# lldP (L-lactate permease), Pseudomonas aeruginosa [Q9HV38]

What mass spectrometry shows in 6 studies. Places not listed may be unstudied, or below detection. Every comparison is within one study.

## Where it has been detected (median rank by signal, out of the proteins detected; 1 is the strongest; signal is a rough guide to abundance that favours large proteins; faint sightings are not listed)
- intracellular in epithelial cells (Pseudomonas aeruginosa with Homo sapiens) | no. 740 of 4200 (1 study)
- cultured cells (Pseudomonas aeruginosa with Pseudomonas phage WCHPA-P1) | no. 720 of 3400 (1 study)
- cultured cells (Pseudomonas aeruginosa with Pseudomonas phage phiKZ) | no. 1400 of 3000 (2 studies, 1300 to 1600)
- cultured cells | no. 1500 of 3300 (3 studies, 760 to 2400)

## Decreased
- Pseudomonas aeruginosa UCBPP-PA14 cells in MOPS minimal medium | nutrient-replete growth vs 48 h nitrogen starvation | 2.2× (n=4)